Tubgcp3, Tubulin gamma complex component 3, Rattus norvegicus [A0A0G2JUU7]

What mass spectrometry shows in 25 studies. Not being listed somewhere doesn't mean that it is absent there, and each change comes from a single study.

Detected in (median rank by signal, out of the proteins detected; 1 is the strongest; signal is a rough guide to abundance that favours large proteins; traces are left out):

* neurointermediate lobe of pituitary: #2500 of 7400 (2 studies, 2400 to 2600)
* RCS cells: #1700 of 3400 (1 study)
* frontal cortex: #2200 of 5800 (2 studies, 2100 to 2400)
* R28 cells: #1900 of 4200 (1 study)
* astrocytes: #1800 of 3700 (1 study)
* INS-1 cells: #2300 of 5000 (1 study)
* spinal cord: #2700 of 6900 (2 studies, 1900 to 3600)
* nucleus accumbens: #2300 of 4600 (1 study)
* primitive heart tube: #2900 of 7100 (1 study)
* hippocampus: #3100 of 8000 (3 studies, 2900 to 3500)
* heart primordium: #3000 of 7200 (1 study)
* PC12 cells: #2300 of 3600 (1 study)
* NR8383 cells: #3200 of 6000 (1 study)
* INS-1E cells: #4200 of 10000 (1 study)
* spermatids: #2700 of 4200 (1 study)
* Sertoli cells: #2800 of 4400 (1 study)
* heart: #3900 of 6400 (3 studies, 2000 to 4200)
* cultured neuronal cells: #3900 of 6300 (1 study)
* kidney: #4500 of 7600 (2 studies, 4200 to 4700)

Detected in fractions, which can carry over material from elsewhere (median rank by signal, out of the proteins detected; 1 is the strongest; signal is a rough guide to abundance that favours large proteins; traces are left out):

* brain, synaptic vesicles: #930 of 3200 (1 study)

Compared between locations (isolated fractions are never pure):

* nucleus vs total lysate — Rattus norvegicus INS-1E cells — 1.6-fold higher (n=3)